**TOM1, Target of myb1 membrane trafficking protein in Equus caballus**

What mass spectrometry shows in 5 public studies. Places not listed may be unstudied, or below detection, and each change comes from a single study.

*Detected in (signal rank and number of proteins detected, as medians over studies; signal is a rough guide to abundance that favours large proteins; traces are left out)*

• myofibroblasts | rank 550 of 3200 (1 study)
• right ventricle | rank 1500 of 4600 (1 study)
• left ventricle | rank 1500 of 4500 (1 study)
• right atrium | rank 1600 of 4800 (1 study)
• articular cartilage | rank 1300 of 3000 (1 study)
• left atrium | rank 1700 of 4500 (1 study)
• superficial digital flexor tendon | rank 2000 of 4600 (1 study)
• endometrium | rank 1400 of 2000 (1 study)
• deep digital flexor tendon | rank 2100 of 3900 (1 study)
• common digital extensor tendon | rank 2200 of 3800 (1 study)